== Zfp831 – Zinc finger protein 831, Mus musculus ==

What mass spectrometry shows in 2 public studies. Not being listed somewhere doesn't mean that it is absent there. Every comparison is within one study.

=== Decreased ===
* splenic CD23+ B cells from mice, purified and stimulated in vitro; TLR9 ligand added vs none, in wild-type B cells stimulated with anti-IgM and anti-CD40: 1.5-fold (n=4)
* splenic CD23+ B cells from mice, purified and stimulated in vitro; TLR9 ligand added vs none, in Rock1 knockout B cells stimulated with anti-IgM and anti-CD40: 1.6-fold (n=4)

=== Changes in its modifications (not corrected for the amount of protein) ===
* S1342 phosphorylation (A2ADM8): hippocampus of adult male C57BL/6N mice; pilocarpine-induced status epilepticus vs mock treatment, both 24 h after, diazepam given to both: 1.7-fold lower (n=4)
* S239 phosphorylation (A2ADM8): hippocampus of adult male C57BL/6N mice; pilocarpine-induced status epilepticus vs mock treatment, both 4 h after, diazepam given to both: 1.6-fold lower (n=4)
* S493 phosphorylation (A2ADM8): hippocampus of adult male C57BL/6N mice; pilocarpine-induced status epilepticus vs mock treatment, both 4 h after, diazepam given to both: 2.2-fold lower (n=4)